Pyruvate dehydrogenase E1 component subunit beta (5564584), Aedes aegypti [A0A1S4F7M2]

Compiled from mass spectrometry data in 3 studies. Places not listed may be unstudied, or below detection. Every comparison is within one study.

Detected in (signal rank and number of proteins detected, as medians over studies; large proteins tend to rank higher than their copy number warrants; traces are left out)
testis (Aedes aegypti with Wolbachia pipientis) [#340 of 2400 (1 study)]
Aag-2 cells [#420 of 1400 (1 study)]
larva [#340 of 860 (1 study)]
Aag-2 cells (Aedes aegypti with Chikungunya virus) [#520 of 1300 (1 study)]

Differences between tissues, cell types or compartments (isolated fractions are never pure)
early embryo vs testis, in Aedes aegypti: 5.2× lower (n=3)